Title: eIF2Balpha – eIF-2B GDP-GTP exchange factor subunit alpha, Drosophila melanogaster

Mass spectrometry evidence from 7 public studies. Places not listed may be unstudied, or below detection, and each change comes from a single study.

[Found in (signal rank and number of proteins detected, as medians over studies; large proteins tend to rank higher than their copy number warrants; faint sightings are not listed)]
- larva [rank 1600 of 5100 (2 studies, 1500 to 1700)]
- prepupa [rank 2600 of 6900 (1 study)]
- head [rank 2500 of 5800 (2 studies, 1600 to 3400)]
- testis [rank 3400 of 5700 (1 study)]

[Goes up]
- salm knockdown vs wild type, in indirect flight muscles of adult Drosophila melanogaster: 1.7-fold (n=2)

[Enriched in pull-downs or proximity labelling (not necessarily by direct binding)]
- Golgi Mgat2-TurboID vs cytosolic V5-TurboID labeling, in NeutrAvidin pull-downs of biotinylated proteins from fat body of Drosophila melanogaster larvae 6 h after wing imaginal disc ablation: 2-fold (n=3)